glyA (Serine hydroxymethyltransferase) in Bacteroides thetaiotaomicron

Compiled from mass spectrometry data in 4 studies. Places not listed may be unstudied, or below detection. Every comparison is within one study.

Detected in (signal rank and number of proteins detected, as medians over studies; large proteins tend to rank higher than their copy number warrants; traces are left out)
cultured cells (Bacteroides thetaiotaomicron with Agathobacter rectalis) [#120 of 2000 (1 study)]
cultured cells [#140 of 1900 (4 studies, 120 to 200)]

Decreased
rokA (glucokinase) deletion vs wild type — whole cells of Bacteroides thetaiotaomicron VPI-5482 — 1.9-fold (n=5)
rokA deletion in ppGpp0 background vs ppGpp0 alone — whole cells of Bacteroides thetaiotaomicron VPI-5482 — 1.8-fold (n=6)